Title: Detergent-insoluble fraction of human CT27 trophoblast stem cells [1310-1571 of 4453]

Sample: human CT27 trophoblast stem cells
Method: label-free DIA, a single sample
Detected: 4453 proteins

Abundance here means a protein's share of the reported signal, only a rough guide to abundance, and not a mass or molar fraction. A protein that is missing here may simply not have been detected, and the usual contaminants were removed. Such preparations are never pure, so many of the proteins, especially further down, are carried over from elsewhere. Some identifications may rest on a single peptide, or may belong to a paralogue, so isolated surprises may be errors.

1310. SRPRB (Signal recognition particle receptor subunit beta): 67 ppm, usual location: endoplasmic reticulum
1311. AKAP17A (A-kinase anchor protein 17A): 67 ppm, usual location: nucleus
1312. NDUFB2 (NADH dehydrogenase [ubiquinone] 1 beta subcomplex subunit 2, mitochondrial): 67 ppm, usual location: mitochondrion
1313. TUBG1 (Tubulin gamma-1 chain): 67 ppm, usual location: cytoplasm and cytoskeleton
1314. DDX24 (ATP-dependent RNA helicase DDX24): 67 ppm, usual location: cytoplasm and nucleus
1315. LCP1 (Plastin-2): 67 ppm, usual location: cytoplasm and cytoskeleton
1316. SLU7 (Pre-mRNA-splicing factor SLU7): 66 ppm, usual location: nucleus and cytoplasm
1317. FEN1 (Flap endonuclease 1): 66 ppm, usual location: nucleus and nucleolus
1318. MAGT1 (Dolichyl-diphosphooligosaccharide--protein glycosyltransferase subunit MAGT1): 66 ppm, usual location: cell membrane and endoplasmic reticulum
1319. RAB5C (Ras-related protein Rab-5C): 66 ppm, usual location: cell membrane and early endosome membrane
1320. GRWD1 (Glutamate-rich WD repeat-containing protein 1): 66 ppm, usual location: nucleus and nucleolus
1321. MRPS27 (Small ribosomal subunit protein mS27): 66 ppm, usual location: cytoplasm and mitochondrion
1322. PPIH (Peptidyl-prolyl cis-trans isomerase H): 66 ppm, usual location: nucleus and cytoplasm
1323. ZNF512B (Zinc finger protein 512B): 66 ppm, usual location: nucleus
1324. FAM83F (Protein FAM83F): 66 ppm, usual location: cell membrane
1325. LMO7 (LIM domain only protein 7): 66 ppm
1326. TRIP12 (E3 ubiquitin-protein ligase TRIP12): 65 ppm, usual location: nucleus and nucleoplasm
1327. ZNF148 (Zinc finger protein 148): 65 ppm, usual location: nucleus
1328. COX7A2L (Cytochrome c oxidase subunit 7A2-like, mitochondrial): 65 ppm, usual location: mitochondrion
1329. KHDRBS3 (KH domain-containing, RNA-binding, signal transduction-associated protein 3): 65 ppm, usual location: nucleus
1330. MMGT1 (ER membrane protein complex subunit 5): 65 ppm, usual location: endoplasmic reticulum and Golgi
1331. CRYZ (Quinone oxidoreductase): 65 ppm, usual location: cytoplasm
1332. TMED2 (Transmembrane emp24 domain-containing protein 2): 65 ppm, usual location: cytoplasmic vesicle membrane and cytoplasmic vesicle
1333. LIN7C (Protein lin-7 homolog C): 65 ppm, usual location: cell membrane and basolateral cell membrane
1334. C9orf78 (Splicing factor C9orf78): 65 ppm, usual location: nucleus and chromosome
1335. SURF4 (Surfeit locus protein 4): 65 ppm, usual location: endoplasmic reticulum and Golgi
1336. AIMP1 (Aminoacyl tRNA synthase complex-interacting multifunctional protein 1): 65 ppm, usual location: nucleus and cytoplasm
1337. PRDX6 (Peroxiredoxin-6): 65 ppm, usual location: cytoplasm and lysosome
1338. EEF1D (Elongation factor 1-delta): 65 ppm, usual location: nucleus
1339. CDV3 (Protein CDV3 homolog): 65 ppm, usual location: cytoplasm
1340. SUPV3L1 (ATP-dependent RNA helicase SUPV3L1, mitochondrial): 65 ppm, usual location: nucleus and mitochondrion
1341. CTNNBL1 (Beta-catenin-like protein 1): 65 ppm, usual location: nucleus and cytoplasm
1342. SPINT1 (Kunitz-type protease inhibitor 1): 65 ppm, usual location: secreted and cytoplasm
1343. AKAP12 (A-kinase anchor protein 12): 65 ppm, usual location: cytoplasm and cell cortex
1344. TCF20 (Transcription factor 20): 64 ppm, usual location: nucleus
1345. MYOF (Myoferlin): 64 ppm, usual location: cell membrane and nucleus
1346. NLE1 (Notchless protein homolog 1): 64 ppm, usual location: nucleus and nucleolus
1347. SEC11A (Signal peptidase complex catalytic subunit SEC11A): 64 ppm, usual location: endoplasmic reticulum
1348. ENAH (Protein enabled homolog): 64 ppm, usual location: cytoplasm and cytoskeleton
1349. CUSTOS (Protein CUSTOS): 64 ppm, usual location: nucleus
1350. MCAT (Malonyl-CoA-acyl carrier protein transacylase, mitochondrial): 64 ppm, usual location: mitochondrion
1351. EED (Polycomb protein EED): 64 ppm, usual location: nucleus and chromosome
1352. MTHFD1L (Monofunctional C1-tetrahydrofolate synthase, mitochondrial): 64 ppm, usual location: mitochondrion
1353. ACO2 (Aconitate hydratase, mitochondrial): 64 ppm, usual location: mitochondrion
1354. TGM2 (Protein-glutamine gamma-glutamyltransferase 2): 64 ppm, usual location: cytoplasm and cytosol
1355. GRHL1 (Grainyhead-like protein 1 homolog): 64 ppm, usual location: nucleus
1356. EDC4 (Enhancer of mRNA-decapping protein 4): 63 ppm, usual location: cytoplasm and p-body
1357. FAM162A (Protein FAM162A): 63 ppm, usual location: mitochondrion
1358. CPSF1 (Cleavage and polyadenylation specificity factor subunit 1): 63 ppm, usual location: nucleus and nucleoplasm
1359. TRIM27 (Zinc finger protein RFP): 63 ppm, usual location: nucleus and cytoplasm
1360. MTNAP1 (Mitochondrial nucleoid-associated protein 1): 63 ppm, usual location: mitochondrion
1361. MRPS34 (Small ribosomal subunit protein mS34): 63 ppm, usual location: mitochondrion
1362. RBM12B (RNA-binding protein 12B): 63 ppm
1363. KNOP1 (Lysine-rich nucleolar protein 1): 63 ppm, usual location: nucleus and nucleolus
1364. CPSF2 (Cleavage and polyadenylation specificity factor subunit 2): 63 ppm, usual location: nucleus
1365. MSI2 (RNA-binding protein Musashi homolog 2): 62 ppm, usual location: cytoplasm
1366. RAB18 (Ras-related protein Rab-18): 62 ppm, usual location: endoplasmic reticulum and Golgi
1367. BTF3 (Transcription factor BTF3): 62 ppm, usual location: cytoplasm and nucleus
1368. ZNF706 (Zinc finger protein 706): 62 ppm, usual location: cytoplasm and nucleus
1369. BZW2 (eIF5-mimic protein 1): 62 ppm, usual location: cytoplasm
1370. HDLBP (Vigilin): 62 ppm, usual location: cytoplasm and nucleus
1371. UBA1 (Ubiquitin-like modifier-activating enzyme 1): 62 ppm, usual location: cytoplasm and mitochondrion
1372. PPHLN1 (Periphilin-1): 62 ppm, usual location: nucleus and cytoplasm
1373. HADH (Hydroxyacyl-coenzyme A dehydrogenase, mitochondrial): 62 ppm, usual location: mitochondrion
1374. MCM5 (DNA replication licensing factor MCM5): 62 ppm, usual location: nucleus and chromosome
1375. ARPC5L (Actin-related protein 2/3 complex subunit 5-like protein): 62 ppm, usual location: cytoplasm and cytoskeleton
1376. OGDH (2-oxoglutarate dehydrogenase complex component E1): 62 ppm, usual location: mitochondrion and nucleus
1377. MRPL15 (Large ribosomal subunit protein uL15m): 62 ppm, usual location: mitochondrion
1378. C19orf47 (Uncharacterized protein C19orf47): 62 ppm
1379. FARSA (Phenylalanine--tRNA ligase alpha subunit): 62 ppm, usual location: cytoplasm
1380. CYB5R1 (NADH-cytochrome b5 reductase 1): 62 ppm, usual location: membrane
1381. NID2 (Nidogen-2): 62 ppm, usual location: secreted and extracellular space
1382. FDXR (NADPH:adrenodoxin oxidoreductase, mitochondrial): 62 ppm, usual location: mitochondrion
1383. RHOG (Rho-related GTP-binding protein RhoG): 62 ppm, usual location: cell membrane
1384. CEBPD (CCAAT/enhancer-binding protein delta): 61 ppm, usual location: nucleus
1385. KAT7 (Histone acetyltransferase KAT7): 61 ppm, usual location: nucleus and chromosome
1386. BANP (Protein BANP): 61 ppm, usual location: nucleus and cytoplasm
1387. RAB2A (Ras-related protein Rab-2A): 61 ppm, usual location: endoplasmic reticulum and melanosome
1388. DLX3 (Homeobox protein DLX-3): 61 ppm, usual location: nucleus and cytoplasm
1389. CWF19L2 (CWF19-like protein 2): 61 ppm
1390. NDUFB10 (NADH dehydrogenase [ubiquinone] 1 beta subcomplex subunit 10): 61 ppm, usual location: mitochondrion
1391. MMP14 (Matrix metalloproteinase-14): 61 ppm, usual location: cell membrane and melanosome
1392. MRPL50 (Large ribosomal subunit protein mL50): 61 ppm, usual location: mitochondrion
1393. MARCKSL1 (MARCKS-related protein): 61 ppm, usual location: cytoplasm and cytoskeleton
1394. SFSWAP (Splicing factor, suppressor of white-apricot homolog): 61 ppm, usual location: nucleus
1395. CNDP2 (Cytosolic non-specific dipeptidase): 61 ppm, usual location: cytoplasm
1396. SLX9 (Ribosome biogenesis protein SLX9 homolog): 61 ppm, usual location: nucleus and nucleolus
1397. ARRB1 (Beta-arrestin-1): 60 ppm, usual location: cytoplasm and nucleus
1398. MRPL23 (Large ribosomal subunit protein uL23m): 60 ppm, usual location: mitochondrion
1399. HSD3B1 (3 beta-hydroxysteroid dehydrogenase/Delta 5-->4-isomerase type 1): 60 ppm, usual location: endoplasmic reticulum and mitochondrion
1400. MRPL13 (Large ribosomal subunit protein uL13m): 60 ppm, usual location: mitochondrion
1401. NFU1 (NFU1 iron-sulfur cluster scaffold homolog, mitochondrial): 60 ppm, usual location: mitochondrion and cytoplasm
1402. TBCA (Tubulin-specific chaperone A): 60 ppm, usual location: cytoplasm and cytoskeleton
1403. SARS1 (Serine--tRNA ligase, cytoplasmic): 60 ppm, usual location: cytoplasm and nucleus
1404. NCBP1 (Nuclear cap-binding protein subunit 1): 60 ppm, usual location: nucleus and cytoplasm
1405. MRPL11 (Large ribosomal subunit protein uL11m): 59 ppm, usual location: mitochondrion
1406. PAF1 (RNA polymerase II-associated factor 1 homolog): 59 ppm, usual location: nucleus
1407. FH (Fumarate hydratase, mitochondrial): 59 ppm, usual location: mitochondrion and cytoplasm
1408. AKR1A1 (Aldo-keto reductase family 1 member A1): 59 ppm, usual location: cytoplasm and cytosol
1409. MYO1E (Unconventional myosin-Ie): 59 ppm, usual location: cytoplasm and cytoskeleton
1410. ALDH18A1 (Delta-1-pyrroline-5-carboxylate synthase): 59 ppm, usual location: mitochondrion
1411. ARHGAP8 (Rho GTPase-activating protein 8): 59 ppm
1412. NCEH1 (Neutral cholesterol ester hydrolase 1): 59 ppm, usual location: cell membrane and microsome
1413. SH3BGRL2 (SH3 domain-binding glutamic acid-rich-like protein 2): 59 ppm, usual location: nucleus
1414. MTX1 (Metaxin-1): 59 ppm, usual location: membrane and mitochondrion
1415. GNA13 (Guanine nucleotide-binding protein subunit alpha-13): 59 ppm, usual location: cell membrane and melanosome
1416. GTF2I (General transcription factor II-I): 59 ppm, usual location: cytoplasm and nucleus
1417. MFN2 (Mitofusin-2): 59 ppm, usual location: mitochondrion
1418. GJA5 (Gap junction alpha-5 protein): 59 ppm, usual location: cell membrane and cell junction
1419. ABCF2 (ATP-binding cassette sub-family F member 2): 59 ppm
1420. GLRX5 (Glutaredoxin-related protein 5, mitochondrial): 59 ppm, usual location: mitochondrion
1421. POLR1E (DNA-directed RNA polymerase I subunit RPA49): 58 ppm, usual location: nucleus and nucleolus
1422. CCT4 (T-complex protein 1 subunit delta): 58 ppm, usual location: cytoplasm and melanosome
1423. NFAT5 (Nuclear factor of activated T-cells 5): 58 ppm, usual location: nucleus and cytoplasm
1424. COPG1 (Coatomer subunit gamma-1): 58 ppm, usual location: cytoplasm and Golgi
1425. ZMYND8 (MYND-type zinc finger-containing chromatin reader ZMYND8): 58 ppm, usual location: nucleus and chromosome
1426. COL1A2 (Collagen alpha-2(I) chain): 58 ppm, usual location: secreted and extracellular space
1427. RBM6 (RNA-binding protein 6): 58 ppm, usual location: nucleus
1428. CKMT1A (Creatine kinase U-type, mitochondrial): 58 ppm, usual location: mitochondrion
1429. POLG2 (DNA polymerase subunit gamma-2): 58 ppm, usual location: mitochondrion
1430. CACTIN (Splicing factor Cactin): 58 ppm, usual location: nucleus and cytoplasm
1431. TIMM44 (Mitochondrial import inner membrane translocase subunit TIM44): 58 ppm, usual location: mitochondrion
1432. MRPL58 (Large ribosomal subunit protein mL62): 58 ppm, usual location: mitochondrion
1433. ZFY/ZFX (Zinc finger Y-chromosomal protein): 58 ppm, usual location: nucleus
1434. DMAP1 (DNA methyltransferase 1-associated protein 1): 58 ppm, usual location: nucleus and cytoplasm
1435. TMSB4X (Thymosin beta-4): 58 ppm, usual location: cytoplasm and cytoskeleton
1436. SLC12A2 (Solute carrier family 12 member 2): 58 ppm, usual location: basolateral cell membrane
1437. USP42 (Ubiquitin carboxyl-terminal hydrolase 42): 58 ppm
1438. MBOAT7 (Membrane-bound acylglycerophosphatidylinositol O-acyltransferase MBOAT7): 58 ppm, usual location: endoplasmic reticulum
1439. IDH2 (Isocitrate dehydrogenase [NADP], mitochondrial): 57 ppm, usual location: mitochondrion
1440. TXN2 (Thioredoxin, mitochondrial): 57 ppm, usual location: mitochondrion
1441. CBLB (E3 ubiquitin-protein ligase CBL-B): 57 ppm, usual location: cytoplasm
1442. SLC25A24 (Mitochondrial adenyl nucleotide antiporter SLC25A24): 57 ppm, usual location: mitochondrion
1443. BRIX1 (Ribosome biogenesis protein BRX1 homolog): 57 ppm, usual location: nucleus and nucleolus
1444. EPS15L1 (Epidermal growth factor receptor substrate 15-like 1): 57 ppm, usual location: cell membrane and nucleus
1445. GPATCH1 (G patch domain-containing protein 1): 57 ppm
1446. ACP5 (Tartrate-resistant acid phosphatase type 5): 57 ppm, usual location: lysosome
1447. KPNA6 (Importin subunit alpha-7): 57 ppm
1448. UFM1 (Ubiquitin-fold modifier 1): 57 ppm, usual location: nucleus and cytoplasm
1449. AEBP2 (Zinc finger protein AEBP2): 57 ppm, usual location: nucleus
1450. CAV1 (Caveolin-1): 57 ppm, usual location: Golgi and cell membrane
1451. YY1 (Transcriptional repressor protein YY1): 57 ppm, usual location: nucleus
1452. SNX2 (Sorting nexin-2): 57 ppm, usual location: early endosome membrane and cell projection
1453. PRDM2 (PR domain zinc finger protein 2): 57 ppm, usual location: nucleus
1454. MISP3 (Uncharacterized protein MISP3): 56 ppm
1455. GSTK1 (Glutathione S-transferase kappa 1): 56 ppm, usual location: peroxisome
1456. GFM1 (Elongation factor G, mitochondrial): 56 ppm, usual location: mitochondrion
1457. COPA (Coatomer subunit alpha): 56 ppm, usual location: cytoplasm and Golgi
1458. NOP9 (Nucleolar protein 9): 56 ppm
1459. SLC1A3 (Excitatory amino acid transporter 1): 56 ppm, usual location: cell membrane
1460. PIAS4 (E3 SUMO-protein ligase PIAS4): 56 ppm, usual location: nucleus and pml body
1461. ANXA3 (Annexin A3): 56 ppm
1462. SCFD1 (Sec1 family domain-containing protein 1): 56 ppm, usual location: cytoplasm and endoplasmic reticulum
1463. HMOX2 (Heme oxygenase 2): 56 ppm, usual location: microsome membrane and endoplasmic reticulum
1464. PDCD5 (Programmed cell death protein 5): 56 ppm
1465. DNAJC8 (DnaJ homolog subfamily C member 8): 56 ppm, usual location: nucleus
1466. EMC8 (ER membrane protein complex subunit 8): 56 ppm, usual location: endoplasmic reticulum
1467. KLF5 (Krueppel-like factor 5): 56 ppm, usual location: nucleus
1468. PRKAR2A (cAMP-dependent protein kinase type II-alpha regulatory subunit): 56 ppm, usual location: cytoplasm and cell membrane
1469. NOP10 (H/ACA ribonucleoprotein complex subunit 3): 56 ppm, usual location: nucleus and nucleolus
1470. EXOSC1 (Exosome complex component CSL4): 56 ppm, usual location: nucleus and nucleolus
1471. CSNK2B (Casein kinase II subunit beta): 55 ppm, usual location: nucleus
1472. C1orf174 (UPF0688 protein C1orf174): 55 ppm, usual location: nucleus
1473. EPRS1 (Bifunctional glutamate/proline--tRNA ligase): 55 ppm, usual location: cytoplasm and cytosol
1474. VASP (Vasodilator-stimulated phosphoprotein): 55 ppm, usual location: cytoplasm and cytoskeleton
1475. ECPAS (Proteasome adapter and scaffold protein ECM29): 55 ppm, usual location: endoplasmic reticulum and endosome
1476. EIF3D (Eukaryotic translation initiation factor 3 subunit D): 55 ppm, usual location: cytoplasm
1477. SMCHD1 (Structural maintenance of chromosomes flexible hinge domain-containing protein 1): 55 ppm, usual location: chromosome
1478. MTA2 (Metastasis-associated protein MTA2): 55 ppm, usual location: nucleus
1479. CTPS1 (CTP synthase 1): 55 ppm, usual location: cytoplasm and cytosol
1480. ATP2A2 (Sarcoplasmic/endoplasmic reticulum calcium ATPase 2): 55 ppm, usual location: endoplasmic reticulum and sarcoplasmic reticulum membrane
1481. SAMHD1 (Deoxynucleoside triphosphate triphosphohydrolase SAMHD1): 55 ppm, usual location: nucleus and chromosome
1482. PTCD3 (Small ribosomal subunit protein mS39): 55 ppm, usual location: mitochondrion
1483. MARVELD3 (MARVEL domain-containing protein 3): 55 ppm, usual location: membrane and cell junction
1484. EIF2A (Eukaryotic translation initiation factor 2A): 55 ppm
1485. MAP7 (Ensconsin): 55 ppm, usual location: cytoplasm and perinuclear region
1486. WIZ (Protein Wiz): 55 ppm, usual location: nucleus
1487. MORF4L2 (Mortality factor 4-like protein 2): 55 ppm, usual location: nucleus
1488. NLRP7 (NACHT, LRR and PYD domains-containing protein 7): 55 ppm
1489. SEMA7A (Semaphorin-7A): 55 ppm, usual location: cell membrane
1490. RBM5 (RNA-binding protein 5): 55 ppm, usual location: nucleus
1491. ADNP (Activity-dependent neuroprotector homeobox protein): 55 ppm, usual location: nucleus and chromosome
1492. POLR2A (DNA-directed RNA polymerase II subunit RPB1): 55 ppm, usual location: nucleus and cytoplasm
1493. KIFC1 (Kinesin-like protein KIFC1): 55 ppm, usual location: nucleus and cytoplasm
1494. PWP2 (Periodic tryptophan protein 2 homolog): 55 ppm, usual location: nucleus and nucleolus
1495. ZBTB40 (Zinc finger and BTB domain-containing protein 40): 55 ppm, usual location: nucleus
1496. CCT7 (T-complex protein 1 subunit eta): 55 ppm, usual location: cytoplasm
1497. GADD45GIP1 (Large ribosomal subunit protein mL64): 55 ppm, usual location: mitochondrion and nucleus
1498. PARK7 (Parkinson disease protein 7): 55 ppm, usual location: cell membrane and cytoplasm
1499. ANXA6 (Annexin A6): 54 ppm, usual location: cytoplasm and melanosome
1500. CDK1 (Cyclin-dependent kinase 1): 54 ppm, usual location: nucleus and cytoplasm
1501. LRP1 (Prolow-density lipoprotein receptor-related protein 1): 54 ppm, usual location: cell membrane and membrane
1502. NEDD8 (Ubiquitin-like protein NEDD8): 54 ppm, usual location: nucleus
1503. DIDO1 (Death-inducer obliterator 1): 54 ppm, usual location: cytoplasm and nucleus
1504. STX7 (Syntaxin-7): 54 ppm, usual location: early endosome membrane
1505. TECR (Very-long-chain enoyl-CoA reductase): 54 ppm, usual location: endoplasmic reticulum
1506. RAP1B (Ras-related protein Rap-1b): 54 ppm, usual location: cell membrane and cytoplasm
1507. BRDT (Bromodomain testis-specific protein): 54 ppm, usual location: nucleus
1508. RANBP1 (Ran-specific GTPase-activating protein): 54 ppm
1509. CAP1 (Adenylyl cyclase-associated protein 1): 54 ppm, usual location: cell membrane
1510. ERBIN (Erbin): 54 ppm, usual location: cell junction and hemidesmosome
1511. TMOD2 (Tropomodulin-2): 54 ppm, usual location: cytoplasm and cytoskeleton
1512. VMA12 (Vacuolar ATPase assembly protein VMA12): 54 ppm, usual location: cytoplasmic vesicle and copi-coated vesicle membrane
1513. PCNP (PEST proteolytic signal-containing nuclear protein): 54 ppm, usual location: nucleus
1514. KIF2A (Kinesin-like protein KIF2A): 54 ppm, usual location: cytoplasm and cytoskeleton
1515. RAB6A (Ras-related protein Rab-6A): 54 ppm, usual location: Golgi and cytoplasmic vesicle
1516. ZNF592 (Zinc finger protein 592): 54 ppm, usual location: nucleus
1517. G3BP2 (Ras GTPase-activating protein-binding protein 2): 53 ppm, usual location: cytoplasm and stress granule
1518. GBE1 (1,4-alpha-glucan-branching enzyme): 53 ppm
1519. WFS1 (Wolframin): 53 ppm, usual location: endoplasmic reticulum and cytoplasmic vesicle
1520. MRPL41 (Large ribosomal subunit protein mL41): 53 ppm, usual location: mitochondrion
1521. WTAP (Pre-mRNA-splicing regulator WTAP): 53 ppm, usual location: nucleus and nucleoplasm
1522. CHD2 (Chromodomain-helicase-DNA-binding protein 2): 53 ppm, usual location: nucleus
1523. ATAD2B (ATPase family AAA domain-containing protein 2B): 53 ppm, usual location: nucleus
1524. STX12 (Syntaxin-12): 53 ppm, usual location: endosome membrane and Golgi
1525. MBD1 (Methyl-CpG-binding domain protein 1): 53 ppm, usual location: nucleus and chromosome
1526. SNIP1 (Smad nuclear-interacting protein 1): 53 ppm, usual location: nucleus
1527. CYFIP1 (Cytoplasmic FMR1-interacting protein 1): 53 ppm, usual location: cytoplasm and perinuclear region
1528. FMR1 (Fragile X messenger ribonucleoprotein 1): 53 ppm, usual location: cytoplasm and cytoplasmic ribonucleoprotein granule
1529. DDX28 (Probable ATP-dependent RNA helicase DDX28): 53 ppm, usual location: nucleus and mitochondrion
1530. PLEKHG6 (Pleckstrin homology domain-containing family G member 6): 53 ppm, usual location: cell projection and microvillus
1531. FAHD1 (Oxaloacetate tautomerase FAHD1, mitochondrial): 53 ppm, usual location: mitochondrion and cytoplasm
1532. NENF (Neudesin): 53 ppm, usual location: secreted and extracellular space
1533. EIF5B (Eukaryotic translation initiation factor 5B): 53 ppm, usual location: cytoplasm
1534. COA7 (Cytochrome c oxidase assembly factor 7): 52 ppm, usual location: mitochondrion
1535. RPRD1B (Regulation of nuclear pre-mRNA domain-containing protein 1B): 52 ppm, usual location: nucleus
1536. CCDC12 (Coiled-coil domain-containing protein 12): 52 ppm
1537. POU2F1 (POU domain, class 2, transcription factor 1): 52 ppm, usual location: nucleus
1538. ETFB (Electron transfer flavoprotein subunit beta): 52 ppm, usual location: mitochondrion
1539. CDC20 (Cell division cycle protein 20 homolog): 52 ppm, usual location: cytoplasm and cytoskeleton
1540. HK1 (Hexokinase-1): 52 ppm, usual location: mitochondrion and cytoplasm
1541. CDCA7L (Cell division cycle-associated 7-like protein): 52 ppm, usual location: cytoplasm and nucleus
1542. PPP1R10 (Serine/threonine-protein phosphatase 1 regulatory subunit 10): 52 ppm, usual location: nucleus and chromosome
1543. NAP1L4 (Nucleosome assembly protein 1-like 4): 52 ppm, usual location: nucleus and cytoplasm
1544. ADAM19 (Disintegrin and metalloproteinase domain-containing protein 19): 52 ppm, usual location: membrane
1545. RRP7A (Ribosomal RNA-processing protein 7 homolog A): 52 ppm, usual location: nucleus and nucleolus
1546. NOM1 (Nucleolar MIF4G domain-containing protein 1): 52 ppm, usual location: nucleus and nucleolus
1547. MAPRE1 (Microtubule-associated protein RP/EB family member 1): 52 ppm, usual location: cytoplasm and cytoskeleton
1548. PDS5A (Sister chromatid cohesion protein PDS5 homolog A): 52 ppm, usual location: nucleus
1549. DUT (Deoxyuridine 5'-triphosphate nucleotidohydrolase, mitochondrial): 52 ppm, usual location: nucleus and mitochondrion
1550. FSAF1 (40S small subunit processome assembly factor 1): 52 ppm, usual location: chromosome and nucleus
1551. CHCHD1 (Small ribosomal subunit protein mS37): 51 ppm, usual location: mitochondrion and nucleus
1552. DAD1 (Dolichyl-diphosphooligosaccharide--protein glycosyltransferase subunit DAD1): 51 ppm, usual location: endoplasmic reticulum
1553. CSNK2A1 (Casein kinase II subunit alpha): 51 ppm, usual location: nucleus
1554. EEF1B2 (Elongation factor 1-beta): 51 ppm
1555. HIBADH (3-hydroxyisobutyrate dehydrogenase, mitochondrial): 51 ppm, usual location: mitochondrion
1556. GLG1 (Golgi apparatus protein 1): 51 ppm, usual location: Golgi and cytoplasm
1557. TRIM24 (Transcription intermediary factor 1-alpha): 51 ppm, usual location: nucleus and cytoplasm
1558. ZNF428 (Zinc finger protein 428): 51 ppm
1559. AHDC1 (Transcription factor Gibbin): 51 ppm, usual location: nucleus and chromosome
1560. CD2AP (CD2-associated protein): 51 ppm, usual location: cytoplasm and cytoskeleton
1561. SEC16A (Protein transport protein Sec16A): 51 ppm, usual location: endoplasmic reticulum and Golgi
1562. DIMT1 (Dimethyladenosine transferase): 51 ppm, usual location: nucleus and nucleoplasm
1563. IWS1 (Protein IWS1 homolog): 51 ppm, usual location: nucleus
1564. DAXX (Death domain-associated protein 6): 51 ppm, usual location: cytoplasm and nucleus
1565. BRD2 (Bromodomain-containing protein 2): 51 ppm, usual location: nucleus and chromosome
1566. CST3 (Cystatin-C): 51 ppm, usual location: secreted
1567. RARS1 (Arginine--tRNA ligase, cytoplasmic): 51 ppm, usual location: cytoplasm and cytosol
1568. HINT1 (Adenosine 5'-monophosphoramidase HINT1): 51 ppm, usual location: cytoplasm and nucleus
1569. RFC2 (Replication factor C subunit 2): 51 ppm, usual location: nucleus
1570. MGAT1 (Alpha-1,3-mannosyl-glycoprotein 2-beta-N-acetylglucosaminyltransferase): 51 ppm, usual location: Golgi and cytoplasm
1571. CCT6B (T-complex protein 1 subunit zeta-2): 51 ppm, usual location: cytoplasm